== ERG9 (Squalene synthase ERG9) in Candida albicans [A0A1D8PI71] ==

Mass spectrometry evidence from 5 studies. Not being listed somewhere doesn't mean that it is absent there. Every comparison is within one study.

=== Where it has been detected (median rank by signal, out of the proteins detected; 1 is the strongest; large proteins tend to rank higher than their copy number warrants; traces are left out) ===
* cultured cells | no. 720 of 3600 (3 studies, 460 to 1200)
* bone marrow-derived macrophages (Mus musculus with Candida albicans) | no. 3300 of 9300 (1 study)

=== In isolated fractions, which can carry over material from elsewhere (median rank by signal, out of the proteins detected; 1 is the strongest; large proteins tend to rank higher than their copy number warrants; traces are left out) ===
* cultured cells, mitochondria | no. 270 of 2000 (1 study)